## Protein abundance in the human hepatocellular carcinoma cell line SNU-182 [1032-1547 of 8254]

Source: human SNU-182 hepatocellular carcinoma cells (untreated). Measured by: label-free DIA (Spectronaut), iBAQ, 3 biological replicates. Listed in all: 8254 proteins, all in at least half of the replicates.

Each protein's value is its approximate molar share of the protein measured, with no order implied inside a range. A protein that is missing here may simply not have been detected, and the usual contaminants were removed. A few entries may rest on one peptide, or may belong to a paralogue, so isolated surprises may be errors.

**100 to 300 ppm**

| Gene | Name |
| --- | --- |
| ANXA7 | Annexin A7 |
| AP2A1 | AP-2 complex subunit alpha-1 |
| ATG16L1 | Autophagy-related protein 16-1 |
| CCN2 | CCN family member 2 |
| CLINT1 | Clathrin interactor 1 |
| COL3A1 | Collagen alpha-1(III) chain |
| COPG1 | Coatomer subunit gamma-1 |
| DNAJC8 | DnaJ homolog subfamily C member 8 |
| GGCT | Gamma-glutamylcyclotransferase |
| HIP1R | Huntingtin-interacting protein 1-related protein |
| IARS2 | Isoleucine--tRNA ligase, mitochondrial |
| ISOC2 | Isochorismatase domain-containing protein 2 |
| ITGB1 | Integrin beta-1 |
| MYDGF | Myeloid-derived growth factor |
| NAA50 | N-alpha-acetyltransferase 50 |
| NTPCR | Cancer-related nucleoside-triphosphatase |
| PNPO | Pyridoxine-5'-phosphate oxidase |
| PPP1CA | Serine/threonine-protein phosphatase PP1-alpha catalytic subunit |
| RAI14 | Ankycorbin |
| SLC7A5 | Large neutral amino acids transporter small subunit 1 |
| TRAP1 | Heat shock protein 75 kDa, mitochondrial |
| USP5 | Ubiquitin carboxyl-terminal hydrolase 5 |
| VPS29 | Vacuolar protein sorting-associated protein 29 |
| WDR77 | Methylosome protein WDR77 |

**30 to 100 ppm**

| Gene | Protein name |
| --- | --- |
| AARS1 | Alanine--tRNA ligase, cytoplasmic |
| ACAA2 | 3-ketoacyl-CoA thiolase, mitochondrial |
| ACADM | Medium-chain specific acyl-CoA dehydrogenase, mitochondrial |
| ACBD3 | Golgi resident protein GCP60 |
| ACO2 | Aconitate hydratase, mitochondrial |
| ACTL6A | Actin-like protein 6A |
| ACTR1B | Beta-centractin |
| ADAR | Double-stranded RNA-specific adenosine deaminase |
| ADISSP | Adipose-secreted signaling protein |
| ADSL | Adenylosuccinate lyase |
| AFG3L2 | Mitochondrial inner membrane m-AAA protease component AFG3L2 |
| AHNAK2 | Protein AHNAK2 |
| AIDA | Axin interactor, dorsalization-associated protein |
| AIP | AH receptor-interacting protein |
| AK3 | GTP:AMP phosphotransferase AK3, mitochondrial |
| AK4 | Adenylate kinase 4, mitochondrial |
| AKAP12 | A-kinase anchor protein 12 |
| ALCAM | CD166 antigen |
| AP1M1 | AP-1 complex subunit mu-1 |
| AP3S1 | AP-3 complex subunit sigma-1 |
| APEH | Acylamino-acid-releasing enzyme |
| APOE | Apolipoprotein E |
| APOO | MICOS complex subunit MIC26 |
| ARF5 | ADP-ribosylation factor 5 |
| ARHGAP1 | Rho GTPase-activating protein 1 |
| ARL1 | ADP-ribosylation factor-like protein 1 |
| ARL2 | ADP-ribosylation factor-like protein 2 |
| ARL3 | ADP-ribosylation factor-like protein 3 |
| ARL8B | ADP-ribosylation factor-like protein 8B |
| ARPC1A | Actin-related protein 2/3 complex subunit 1A |
| ARPC5L | Actin-related protein 2/3 complex subunit 5-like protein |
| ARPP19 | cAMP-regulated phosphoprotein 19 |
| ASPH | Aspartyl/asparaginyl beta-hydroxylase |
| ATG3 | Ubiquitin-like-conjugating enzyme ATG3 |
| ATL3 | Atlastin-3 |
| ATP1B1 | Sodium/potassium-transporting ATPase subunit beta-1 |
| ATP1B3 | Sodium/potassium-transporting ATPase subunit beta-3 |
| ATP5MJ | ATP synthase F(0) complex subunit j, mitochondrial |
| ATP5MK | ATP synthase F(0) complex subunit k, mitochondrial |
| ATP6V1A | V-type proton ATPase catalytic subunit A |
| ATP6V1E1 | V-type proton ATPase subunit E 1 |
| BAG6 | Large proline-rich protein BAG6 |
| BASP1 | Brain acid soluble protein 1 |
| BCAM | Basal cell adhesion molecule |
| BCAS2 | Pre-mRNA-splicing factor SPF27 |
| BCAT1 | Branched-chain-amino-acid aminotransferase, cytosolic |
| BET1 | BET1 homolog |
| BLMH | Bleomycin hydrolase |
| BOP1 | Ribosome biogenesis protein BOP1 |
| BPNT1 | 3'(2'),5'-bisphosphate nucleotidase 1 |
| BRIX1 | Ribosome biogenesis protein BRX1 homolog |
| BUD31 | Protein BUD31 homolog |
| CALB1 | Calbindin |
| CAPG | Macrophage-capping protein |
| CAST | Calpastatin |
| CBFB | Core-binding factor subunit beta |
| CBR3 | Carbonyl reductase [NADPH] 3 |
| CBX5 | Chromobox protein homolog 5 |
| CCDC124 | Coiled-coil domain-containing protein 124 |
| CCDC50 | Coiled-coil domain-containing protein 50 |
| CCN1 | CCN family member 1 |
| CD2AP | CD2-associated protein |
| CD2BP2 | CD2 antigen cytoplasmic tail-binding protein 2 |
| CDC5L | Cell division cycle 5-like protein |
| CDK5 | Cyclin-dependent kinase 5 |
| CHCHD3 | MICOS complex subunit MIC19 |
| CHMP1B | Charged multivesicular body protein 1b |
| CHMP2A | Charged multivesicular body protein 2a |
| CIAPIN1 | Anamorsin |
| CIRBP | Cold-inducible RNA-binding protein |
| CISD2 | CDGSH iron-sulfur domain-containing protein 2 |
| CLIC3 | Chloride intracellular channel protein 3 |
| CLNS1A | Methylosome subunit pICln |
| CLTB | Clathrin light chain B |
| CMC1 | COX assembly mitochondrial protein homolog |
| CNEP1R1 | Nuclear envelope phosphatase-regulatory subunit 1 |
| COL12A1 | Collagen alpha-1(XII) chain |
| COLGALT1 | Procollagen galactosyltransferase 1 |
| COPS2 | COP9 signalosome complex subunit 2 |
| COPS3 | COP9 signalosome complex subunit 3 |
| COPS4 | COP9 signalosome complex subunit 4 |
| COPS6 | COP9 signalosome complex subunit 6 |
| COQ6 | Ubiquinone biosynthesis monooxygenase COQ6, mitochondrial |
| CPOX | Oxygen-dependent coproporphyrinogen-III oxidase, mitochondrial |
| CRABP1 | Cellular retinoic acid-binding protein 1 |
| CRTAP | Cartilage-associated protein |
| CRYAB | Alpha-crystallin B chain |
| CSDE1 | Cold shock domain-containing protein E1 |
| CSNK1A1 | Casein kinase I isoform alpha |
| CSNK2A2 | Casein kinase II subunit alpha' |
| CSTF2 | Cleavage stimulation factor subunit 2 |
| CTNNB1 | Catenin beta-1 |
| CTNND1 | Catenin delta-1 |
| CTSB | Cathepsin B |
| CUL4B | Cullin-4B |
| CWC15 | Spliceosome-associated protein CWC15 homolog |
| CYP51A1 | Lanosterol 14-alpha demethylase |
| CYRIB | CYFIP-related Rac1 interactor B |
| CZIB | CXXC motif containing zinc binding protein |
| DAG1 | Dystroglycan 1 |
| DBNL | Drebrin-like protein |
| DCTN1 | Dynactin subunit 1 |
| DCTN3 | Dynactin subunit 3 |
| DCTPP1 | dCTP pyrophosphatase 1 |
| DCUN1D5 | DCN1-like protein 5 |
| DDAH2 | Putative hydrolase DDAH2 |
| DDX19A | ATP-dependent RNA helicase DDX19A |
| DDX27 | Probable ATP-dependent RNA helicase DDX27 |
| DDX42 | ATP-dependent RNA helicase DDX42 |
| DDX46 | Probable ATP-dependent RNA helicase DDX46 |
| DEK | Protein DEK |
| DERL1 | Derlin-1 |
| DFFA | DNA fragmentation factor subunit alpha |
| DHCR7 | 7-dehydrocholesterol reductase |
| DHRS7B | Dehydrogenase/reductase SDR family member 7B |
| DIABLO | Diablo IAP-binding mitochondrial protein |
| DKC1 | H/ACA ribonucleoprotein complex subunit DKC1 |
| DNAJA2 | DnaJ homolog subfamily A member 2 |
| DNAJC11 | DnaJ homolog subfamily C member 11 |
| DNAJC7 | DnaJ homolog subfamily C member 7 |
| DNAJC9 | DnaJ homolog subfamily C member 9 |
| DNM1L | Dynamin-1-like protein |
| DNM2 | Dynamin-2 |
| DNPH1 | 5-hydroxymethyl-dUMP N-hydrolase |
| DPP3 | Dipeptidyl peptidase 3 |
| DRG1 | Developmentally-regulated GTP-binding protein 1 |
| DSP | Desmoplakin |
| DTYMK | Thymidylate kinase |
| DYNC1I2 | Cytoplasmic dynein 1 intermediate chain 2 |
| DYNC1LI1 | Cytoplasmic dynein 1 light intermediate chain 1 |
| ECH1 | Delta(3,5)-Delta(2,4)-dienoyl-CoA isomerase, mitochondrial |
| ECI1 | Enoyl-CoA delta isomerase 1, mitochondrial |
| EDIL3 | EGF-like repeat and discoidin I-like domain-containing protein 3 |
| EFCAB13 | EF-hand calcium-binding domain-containing protein 13 |
| EFHD2 | EF-hand domain-containing protein D2 |
| EHD1 | EH domain-containing protein 1 |
| EHD2 | EH domain-containing protein 2 |
| EHD3 | EH domain-containing protein 3 |
| EIF2A | Eukaryotic translation initiation factor 2A |
| EIF2AK2 | Interferon-induced, double-stranded RNA-activated protein kinase |
| EIF3M | Eukaryotic translation initiation factor 3 subunit M |
| EIF4G2 | Eukaryotic translation initiation factor 4 gamma 2 |
| EIF5B | Eukaryotic translation initiation factor 5B |
| EMC2 | ER membrane protein complex subunit 2 |
| EMC7 | Endoplasmic reticulum membrane protein complex subunit 7 |
| EMG1 | Ribosomal RNA small subunit methyltransferase NEP1 |
| EML4 | Echinoderm microtubule-associated protein-like 4 |
| ENSA | Alpha-endosulfine |
| ENY2 | Transcription and mRNA export factor ENY2 |
| ERO1A | ERO1-like protein alpha |
| ESYT1 | Extended synaptotagmin-1 |
| ETHE1 | Persulfide dioxygenase ETHE1, mitochondrial |
| EXOSC6 | Exosome complex component MTR3 |
| FAF1 | FAS-associated factor 1 |
| FAM114A1 | Protein NOXP20 |
| FAM3C | Protein FAM3C |
| FAM50A | Protein FAM50A |
| FDPS | Farnesyl pyrophosphate synthase |
| FERMT2 | Fermitin family homolog 2 |
| FHL2 | Four and a half LIM domains protein 2 |
| FIS1 | Mitochondrial fission 1 protein |
| FKBP14 | Peptidyl-prolyl cis-trans isomerase FKBP14 |
| FKBP7 | Peptidyl-prolyl cis-trans isomerase FKBP7 |
| FKBP8 | Peptidyl-prolyl cis-trans isomerase FKBP8 |
| FLII | Protein flightless-1 homolog |
| FSTL1 | Follistatin-related protein 1 |
| FXR1 | RNA-binding protein FXR1 |
| FXR2 | RNA-binding protein FXR2 |
| GABARAPL2 | Gamma-aminobutyric acid receptor-associated protein-like 2 |
| GALM | Galactose mutarotase |
| GALNT2 | Polypeptide N-acetylgalactosaminyltransferase 2 |
| GATD1 | Glutamine amidotransferase-like class 1 domain-containing protein 1 |
| GCA | Grancalcin |
| GCN1 | Stalled ribosome sensor GCN1 |
| GEMIN2 | Gem-associated protein 2 |
| GLOD4 | Glyoxalase domain-containing protein 4 |
| GMDS | GDP-mannose 4,6 dehydratase |
| GMFB | Glia maturation factor beta |
| GMPS | GMP synthase [glutamine-hydrolyzing] |
| GNB1 | Guanine nucleotide-binding protein G(I)/G(S)/G(T) subunit beta-1 |
| GNS | N-acetylglucosamine-6-sulfatase |
| GORASP2 | Golgi reassembly-stacking protein 2 |
| GRPEL1 | GrpE protein homolog 1, mitochondrial |
| GSS | Glutathione synthetase |
| GSTK1 | Glutathione S-transferase kappa 1 |
| GSTM2 | Glutathione S-transferase Mu 2 |
| GTF2F2 | General transcription factor IIF subunit 2 |
| GUK1 | Guanylate kinase |
| HAGH | Hydroxyacylglutathione hydrolase, mitochondrial |
| HDAC1 | Histone deacetylase 1 |
| HERC4 | Probable E3 ubiquitin-protein ligase HERC4 |
| HEXB | Beta-hexosaminidase subunit beta |
| HGH1 | Protein HGH1 homolog |
| HIBADH | 3-hydroxyisobutyrate dehydrogenase, mitochondrial |
| HINT2 | Adenosine 5'-monophosphoramidase HINT2 |
| HM13 | Signal peptide peptidase |
| HNRNPH2 | Heterogeneous nuclear ribonucleoprotein H2 |
| HNRNPUL1 | Heterogeneous nuclear ribonucleoprotein U-like protein 1 |
| HP1BP3 | Heterochromatin protein 1-binding protein 3 |
| IAH1 | Isoamyl acetate-hydrolyzing esterase 1 homolog |
| IDE | Insulin-degrading enzyme |
| IDH3B | Isocitrate dehydrogenase [NAD] subunit beta, mitochondrial |
| IDI1 | Isopentenyl-diphosphate Delta-isomerase 1 |
| IER3IP1 | Immediate early response 3-interacting protein 1 |
| IFT25 | Intraflagellar transport protein 25 homolog |
| IGF2BP2 | Insulin-like growth factor 2 mRNA-binding protein 2 |
| IGFBP7 | Insulin-like growth factor-binding protein 7 |
| IK | Protein Red |
| ILK | Scaffold protein ILK |
| IMPA1 | Inositol monophosphatase 1 |
| IPO5 | Importin-5 |
| IPO7 | Importin-7 |
| ISG15 | Ubiquitin-like protein ISG15 |
| KPNA4 | Importin subunit alpha-3 |
| L1RE1 | LINE-1 retrotransposable element ORF1 protein |
| L3HYPDH | Trans-3-hydroxy-L-proline dehydratase |
| LAMP1 | Lysosome-associated membrane glycoprotein 1 |
| LAMTOR1 | Ragulator complex protein LAMTOR1 |
| LANCL1 | Glutathione S-transferase LANCL1 |
| LARP1 | La-related protein 1 |
| LETM1 | Mitochondrial proton/calcium exchanger protein |
| LIN28A | Protein lin-28 homolog A |
| LIN7A | Protein lin-7 homolog A |
| LIN7C | Protein lin-7 homolog C |
| LLGL1 | Lethal(2) giant larvae protein homolog 1 |
| LMNB2 | Lamin-B2 |
| LONP1 | Lon protease homolog, mitochondrial |
| LSM2 | U6 snRNA-associated Sm-like protein LSm2 |
| LSM7 | U6 snRNA-associated Sm-like protein LSm7 |
| LSS | Lanosterol synthase |
| LUC7L2 | Putative RNA-binding protein Luc7-like 2 |
| LYPLAL1 | Lysophospholipase-like protein 1 |
| LYRM7 | Complex III assembly factor LYRM7 |
| MAD2L1 | Mitotic spindle assembly checkpoint protein MAD2A |
| MAP1B | Microtubule-associated protein 1B |
| MAP2K2 | Dual specificity mitogen-activated protein kinase kinase 2 |
| MCCC2 | Methylcrotonoyl-CoA carboxylase beta chain, mitochondrial |
| MCM2 | DNA replication licensing factor MCM2 |
| MCM3 | DNA replication licensing factor MCM3 |
| MCM4 | DNA replication licensing factor MCM4 |
| MCM6 | DNA replication licensing factor MCM6 |
| MED15 | Mediator of RNA polymerase II transcription subunit 15 |
| MLEC | Malectin |
| MOB1B | MOB kinase activator 1B |
| MOGS | Mannosyl-oligosaccharide glucosidase |
| MOSPD2 | Motile sperm domain-containing protein 2 |
| MPDU1 | Mannose-P-dolichol utilization defect 1 protein |
| MPST | 3-mercaptopyruvate sulfurtransferase |
| MRPL11 | Large ribosomal subunit protein uL11m |
| MRPL13 | Large ribosomal subunit protein uL13m |
| MRPL15 | Large ribosomal subunit protein uL15m |
| MRPL17 | Large ribosomal subunit protein bL17m |
| MRPL23 | Large ribosomal subunit protein uL23m |
| MRPL41 | Large ribosomal subunit protein mL41 |
| MRPS17 | Small ribosomal subunit protein uS17m |
| MRPS21 | Small ribosomal subunit protein bS21m |
| MRPS22 | Small ribosomal subunit protein mS22 |
| MRPS23 | Small ribosomal subunit protein mS23 |
| MRPS28 | Small ribosomal subunit protein bS1m |
| MRPS33 | Small ribosomal subunit protein mS33 |
| MRPS6 | Small ribosomal subunit protein bS6m |
| MRPS7 | Small ribosomal subunit protein uS7m |
| MRTO4 | mRNA turnover protein 4 homolog |
| MSH2 | DNA mismatch repair protein Msh2 |
| MSH6 | DNA mismatch repair protein Msh6 |
| MTCH1 | Mitochondrial carrier homolog 1 |
| MTCH2 | Mitochondrial carrier homolog 2 |
| MTHFD1L | Monofunctional C1-tetrahydrofolate synthase, mitochondrial |
| MTHFSD | Methenyltetrahydrofolate synthase domain-containing protein |
| MXRA8 | Matrix remodeling-associated protein 8 |
| MYCBP | c-Myc-binding protein |
| MYG1 | MYG1 exonuclease |
| MYH11 | Myosin-11 |
| MYO1B | Unconventional myosin-Ib |
| NAA10 | N-alpha-acetyltransferase 10 |
| NADK2 | NAD kinase 2, mitochondrial |
| NAE1 | NEDD8-activating enzyme E1 regulatory subunit |
| NAGK | N-acetyl-D-glucosamine kinase |
| NAMPT | Nicotinamide phosphoribosyltransferase |
| NAPG | Gamma-soluble NSF attachment protein |
| NASP | Nuclear autoantigenic sperm protein |
| NDRG1 | Protein NDRG1 |
| NDUFA13 | NADH dehydrogenase [ubiquinone] 1 alpha subcomplex subunit 13 |
| NDUFA5 | NADH dehydrogenase [ubiquinone] 1 alpha subcomplex subunit 5 |
| NDUFAF2 | NADH dehydrogenase [ubiquinone] 1 alpha subcomplex assembly factor 2 |
| NDUFS1 | NADH-ubiquinone oxidoreductase 75 kDa subunit, mitochondrial |
| NDUFS3 | NADH dehydrogenase [ubiquinone] iron-sulfur protein 3, mitochondrial |
| NDUFS5 | NADH dehydrogenase [ubiquinone] iron-sulfur protein 5 |
| NDUFV1 | NADH dehydrogenase [ubiquinone] flavoprotein 1, mitochondrial |
| NECTIN2 | Nectin-2 |
| NENF | Neudesin |
| NHERF2 | Na(+)/H(+) exchange regulatory cofactor NHE-RF2 |
| NIPSNAP3A | Protein NipSnap homolog 3A |
| NKRF | NF-kappa-B-repressing factor |
| NMT1 | Glycylpeptide N-tetradecanoyltransferase 1 |
| NOP10 | H/ACA ribonucleoprotein complex subunit 3 |
| NOP16 | Nucleolar protein 16 |
| NOP56 | Nucleolar protein 56 |
| NOP58 | Nucleolar protein 58 |
| NPM3 | Nucleoplasmin-3 |
| NSF | Vesicle-fusing ATPase |
| NTMT1 | N-terminal Xaa-Pro-Lys N-methyltransferase 1 |
| NUCB1 | Nucleobindin-1 |
| NUDCD2 | NudC domain-containing protein 2 |
| NUP43 | Nucleoporin Nup43 |
| NUP93 | Nuclear pore complex protein Nup93 |
| OGDH | 2-oxoglutarate dehydrogenase complex component E1 |
| OSBP | Oxysterol-binding protein 1 |
| OSTC | Oligosaccharyltransferase complex subunit OSTC |
| OXCT1 | Succinyl-CoA:3-ketoacid coenzyme A transferase 1, mitochondrial |
| OXSR1 | Serine/threonine-protein kinase OSR1 |
| P3H1 | Prolyl 3-hydroxylase 1 |
| P4HA2 | Prolyl 4-hydroxylase subunit alpha-2 |
| PAFAH1B1 | Platelet-activating factor acetylhydrolase IB subunit beta |
| PAPSS1 | Bifunctional 3'-phosphoadenosine 5'-phosphosulfate synthase 1 |
| PCYOX1 | Prenylcysteine oxidase 1 |
| PDCD10 | Programmed cell death protein 10 |
| PDXDC1 | Pyridoxal-dependent decarboxylase domain-containing protein 1 |
| PFDN5 | Prefoldin subunit 5 |
| PGAM5 | Serine/threonine-protein phosphatase PGAM5, mitochondrial |
| PGM1 | Phosphoglucomutase-1 |
| PGM2 | Phosphopentomutase |
| PGM3 | Phosphoacetylglucosamine mutase |
| PGP | Glycerol-3-phosphate phosphatase |
| PIN4 | Peptidyl-prolyl cis-trans isomerase NIMA-interacting 4 |
| PIR | Pirin |
| PITPNB | Phosphatidylinositol transfer protein beta isoform |
| PLAA | Phospholipase A-2-activating protein |
| PLEK | Pleckstrin |
| PLOD1 | Procollagen-lysine,2-oxoglutarate 5-dioxygenase 1 |
| PLOD3 | Multifunctional procollagen lysine hydroxylase and glycosyltransferase LH3 |
| PMPCB | Mitochondrial-processing peptidase subunit beta |
| PMVK | Phosphomevalonate kinase |
| PNN | Pinin |
| PNP | Purine nucleoside phosphorylase |
| PNPT1 | Polyribonucleotide nucleotidyltransferase 1, mitochondrial |
| POFUT1 | GDP-fucose protein O-fucosyltransferase 1 |
| PON2 | Serum paraoxonase/arylesterase 2 |
| PPIC | Peptidyl-prolyl cis-trans isomerase C |
| PPIH | Peptidyl-prolyl cis-trans isomerase H |
| PPM1G | Protein phosphatase 1G |
| PPP1R12A | Protein phosphatase 1 regulatory subunit 12A |
| PPP1R14B | Protein phosphatase 1 regulatory subunit 14B |
| PPP1R2 | Protein phosphatase inhibitor 2 |
| PPP1R7 | Protein phosphatase 1 regulatory subunit 7 |
| PPP3CA | Protein phosphatase 3 catalytic subunit alpha |
| PPT1 | Palmitoyl-protein thioesterase 1 |
| PQBP1 | Polyglutamine-binding protein 1 |
| PRKAR1A | cAMP-dependent protein kinase type I-alpha regulatory subunit |
| PRKAR2A | cAMP-dependent protein kinase type II-alpha regulatory subunit |
| PRMT5 | Protein arginine N-methyltransferase 5 |
| PRPF8 | Pre-mRNA-processing-splicing factor 8 |
| PRPS1 | Ribose-phosphate pyrophosphokinase 1 |
| PRPSAP1 | Phosphoribosyl pyrophosphate synthase-associated protein 1 |
| PSIP1 | PC4 and SFRS1-interacting protein |
| PSMD5 | 26S proteasome non-ATPase regulatory subunit 5 |
| PSMD9 | 26S proteasome non-ATPase regulatory subunit 9 |
| PSMF1 | Proteasome inhibitor PI31 subunit |
| PSMG1 | Proteasome assembly chaperone 1 |
| PSMG2 | Proteasome assembly chaperone 2 |
| PSPC1 | Paraspeckle component 1 |
| PTGES | Prostaglandin E synthase |
| PTPA | Serine/threonine-protein phosphatase 2A activator |
| PTRH2 | Peptidyl-tRNA hydrolase 2, mitochondrial |
| PTRHD1 | Putative peptidyl-tRNA hydrolase PTRHD1 |
| PURA | Transcriptional activator protein Pur-alpha |
| PYCR2 | Pyrroline-5-carboxylate reductase 2 |
| PYGL | Glycogen phosphorylase, liver form |
| QPRT | Nicotinate-nucleotide pyrophosphorylase [carboxylating] |
| RAB18 | Ras-related protein Rab-18 |
| RAB32 | Ras-related protein Rab-32 |
| RAD50 | DNA repair protein RAD50 |
| RAMAC | RNA guanine-N7 methyltransferase activating subunit |
| RBM12 | RNA-binding protein 12 |
| RBM25 | RNA-binding protein 25 |
| RBM8A | RNA-binding protein 8A |
| RCN2 | Reticulocalbin-2 |
| RECQL | ATP-dependent DNA helicase Q1 |
| RER1 | Protein RER1 |
| RFC4 | Replication factor C subunit 4 |
| RHOB | Rho-related GTP-binding protein RhoB |
| RHOC | Rho-related GTP-binding protein RhoC |
| RIC8A | Chaperone Ric-8A |
| RNMT | mRNA cap guanine-N(7) methyltransferase |
| RO60 | RNA-binding protein RO60 |
| RPA2 | Replication protein A 32 kDa subunit |
| RTCA | RNA 3'-terminal phosphate cyclase |
| RTL8C | Retrotransposon Gag-like protein 8C |
| SAP18 | Histone deacetylase complex subunit SAP18 |
| SCFD1 | Sec1 family domain-containing protein 1 |
| SCP2 | Sterol carrier protein 2 |
| SDCBP | Syntenin-1 |
| SDF2L1 | Stromal cell-derived factor 2-like protein 1 |
| SEC11A | Signal peptidase complex catalytic subunit SEC11A |
| SEC13 | Protein SEC13 homolog |
| SEC23IP | SEC23-interacting protein |
| SEC24C | Protein transport protein Sec24C |
| SELENBP1 | Methanethiol oxidase |
| SEPTIN5 | Septin-5 |
| SEPTIN8 | Septin-8 |
| SERPINB1 | Leukocyte elastase inhibitor |
| SF3A1 | Splicing factor 3A subunit 1 |
| SF3A3 | Splicing factor 3A subunit 3 |
| SFXN3 | Sideroflexin-3 |
| SH3GL1 | Endophilin-A2 |
| SHMT1 | Serine hydroxymethyltransferase, cytosolic |
| SLC25A1 | Tricarboxylate transport protein, mitochondrial |
| SLC25A4 | ADP/ATP translocase 1 |
| SMAP | Small acidic protein |
| SMU1 | WD40 repeat-containing protein SMU1 |
| SNRNP200 | U5 small nuclear ribonucleoprotein 200 kDa helicase |
| SNRNP40 | U5 small nuclear ribonucleoprotein 40 kDa protein |
| SNRPC | U1 small nuclear ribonucleoprotein C |
| SNW1 | SNW domain-containing protein 1 |
| SNX5 | Sorting nexin-5 |
| SPCS1 | Signal peptidase complex subunit 1 |
| SQSTM1 | Sequestosome-1 |
| SRP68 | Signal recognition particle subunit SRP68 |
| SRP72 | Signal recognition particle subunit SRP72 |
| SRPRA | Signal recognition particle receptor subunit alpha |
| SRRT | Serrate RNA effector molecule homolog |
| SRSF5 | Serine/arginine-rich splicing factor 5 |
| SSR3 | Translocon-associated protein subunit gamma |
| STT3A | Dolichyl-diphosphooligosaccharide--protein glycosyltransferase subunit STT3A |
| SUCLA2 | Succinate--CoA ligase [ADP-forming] subunit beta, mitochondrial |
| SUCLG1 | Succinate--CoA ligase [ADP/GDP-forming] subunit alpha, mitochondrial |
| SUCLG2 | Succinate--CoA ligase [GDP-forming] subunit beta, mitochondrial |
| SUGT1 | Protein SGT1 homolog |
| SUMF2 | Inactive C-alpha-formylglycine-generating enzyme 2 |
| SUPT16H | FACT complex subunit SPT16 |
| TCERG1 | Transcription elongation regulator 1 |
| TGFB1I1 | Transforming growth factor beta-1-induced transcript 1 protein |
| THOC3 | THO complex subunit 3 |
| THRAP3 | Thyroid hormone receptor-associated protein 3 |
| THYN1 | Thymocyte nuclear protein 1 |
| TIA1 | Cytotoxic granule associated RNA binding protein TIA1 |
| TIAL1 | Nucleolysin TIAR |
| TIMM13 | Mitochondrial import inner membrane translocase subunit Tim13 |
| TIMM44 | Mitochondrial import inner membrane translocase subunit TIM44 |
| TIMM50 | Mitochondrial import inner membrane translocase subunit TIM50 |
| TM9SF4 | Transmembrane 9 superfamily member 4 |
| TMED2 | Transmembrane emp24 domain-containing protein 2 |
| TMED4 | Transmembrane emp24 domain-containing protein 4 |
| TMED7 | Transmembrane emp24 domain-containing protein 7 |
| TMEM205 | Transmembrane protein 205 |
| TMEM258 | Dolichyl-diphosphooligosaccharide--protein glycosyltransferase subunit TMEM258 |
| TOMM34 | Mitochondrial import receptor subunit TOM34 |
| TOMM40 | Mitochondrial import receptor subunit TOM40 homolog |
| TOMM70 | Mitochondrial import receptor subunit TOM70 |
| TP53I3 | Quinone oxidoreductase PIG3 |
| TPP2 | Tripeptidyl-peptidase 2 |
| TPR | Nucleoprotein TPR |
| TRAPPC3 | Trafficking protein particle complex subunit 3 |
| TRIR | Telomerase RNA component interacting RNase |
| TRMT10C | tRNA methyltransferase 10 homolog C |
| TRMT2A | tRNA (uracil-5-)-methyltransferase homolog A |
| TRNT1 | CCA tRNA nucleotidyltransferase 1, mitochondrial |
| TSG101 | Tumor susceptibility gene 101 protein |
| TSNAX | Translin-associated protein X |
| TTC1 | Tetratricopeptide repeat protein 1 |
| TTC9C | Tetratricopeptide repeat protein 9C |
| TUBA1C | Tubulin alpha-1C chain |
| TUBG1 | Tubulin gamma-1 chain |
| TWF1 | Twinfilin-1 |
| TWF2 | Twinfilin-2 |
| TXLNA | Alpha-taxilin |
| TXLNG | Gamma-taxilin |
| TXNDC9 | Thioredoxin domain-containing protein 9 |
| TXNRD1 | Thioredoxin reductase 1, cytoplasmic |
| UBE2A | Ubiquitin-conjugating enzyme E2 A |
| UBE2E3 | Ubiquitin-conjugating enzyme E2 E3 |
| UBE2H | Ubiquitin-conjugating enzyme E2 H |
| UBE2V2 | Ubiquitin-conjugating enzyme E2 variant 2 |
| UBE2Z | Ubiquitin-conjugating enzyme E2 Z |
| UBL5 | Ubiquitin-like protein 5 |
| UBQLN1 | Ubiquilin-1 |
| UBTF | Nucleolar transcription factor 1 |
| UCHL5 | Ubiquitin carboxyl-terminal hydrolase isozyme L5 |
| UFC1 | Ubiquitin-fold modifier-conjugating enzyme 1 |
| UGGT1 | UDP-glucose:glycoprotein glucosyltransferase 1 |
| UNC13D | Protein unc-13 homolog D |
| UQCR10 | Cytochrome b-c1 complex subunit 9 |
| UROD | Uroporphyrinogen decarboxylase |
| VBP1 | Prefoldin subunit 3 |
| VPS35 | Vacuolar protein sorting-associated protein 35 |
| VPS4B | Vacuolar protein sorting-associated protein 4B |
| VRK1 | Serine/threonine-protein kinase VRK1 |
| WBP2 | WW domain-binding protein 2 |
| XPNPEP1 | Xaa-Pro aminopeptidase 1 |
| XPO1 | Exportin-1 |
| XRN2 | 5'-3' exoribonuclease 2 |
| YTHDF3 | YTH domain-containing family protein 3 |